## HECT domain-containing protein (herc-1) in Caenorhabditis elegans [Q9BL11]

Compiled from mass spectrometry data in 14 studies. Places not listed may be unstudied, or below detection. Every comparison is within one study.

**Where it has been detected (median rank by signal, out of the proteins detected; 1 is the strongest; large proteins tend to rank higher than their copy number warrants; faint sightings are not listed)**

* embryo: #1000 of 1900 (1 study)
* whole animal: #2600 of 5000 (3 studies, 2300 to 2800)
* larva: #2100 of 3300 (1 study)
* young adult: #2800 of 5200 (2 studies, 2000 to 3700)
* whole body: #3200 of 5200 (2 studies, 2900 to 3500)
* whole organism: #3300 of 5200 (2 studies, 3100 to 3500)

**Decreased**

* whole L1 larvae of Caenorhabditis elegans (wild type N2); UV-B (60 mJ/cm2, 6 h) vs mock treatment: 1.7-fold (n=5)
* whole L1 larvae of Caenorhabditis elegans lin-52(n771) mutants; UV-B (60 mJ/cm2, 6 h) vs mock treatment: 1.6-fold (n=5)
* insoluble protein aggregates from Caenorhabditis elegans; day 6 vs day 0, wild type: 1.5-fold (n=3)
* soluble fraction of lysate from non-synchronized hsp-17 deletion Caenorhabditis elegans heated at 37 °C; added Sip1 vs no added chaperone: 1.9-fold (n=4)
* insoluble fraction of lysate from non-synchronized hsp-17 deletion Caenorhabditis elegans heated at 37 °C; added Hsp16.2 vs no added chaperone: quantified only in lysate alone (n=4)

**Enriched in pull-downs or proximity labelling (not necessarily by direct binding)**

* antiserum co-immunoprecipitations from lysate of mixed-stage Caenorhabditis elegans worms; Sip1 pull-down vs pre-immune serum control, at 37 °C: quantified only in Sip1 37 °C (n=3)
* antiserum co-immunoprecipitations from lysate of mixed-stage Caenorhabditis elegans worms; Hsp16.2 pull-down vs pre-immune serum control, at 37 °C: quantified only in Hsp16.2 37 °C (n=3)